== Histone transcription regulator slm9 (slm9), Schizosaccharomyces pombe ==

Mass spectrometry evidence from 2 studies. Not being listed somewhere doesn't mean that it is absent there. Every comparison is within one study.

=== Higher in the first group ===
- phosphate-free medium for 24 h vs before starvation [Schizosaccharomyces pombe whole-cell lysates]: 1.5x

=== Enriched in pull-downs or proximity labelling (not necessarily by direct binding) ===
- Hap2-GFP pull-down vs untagged control [anti-GFP pull-downs from fission yeast cells]: quantified only in Hap2-GFP bait (n=3)
- Ino80-3HA pull-down vs untagged control [anti-HA pull-downs from fission yeast cells]: quantified only in Ino80-HA bait (n=3)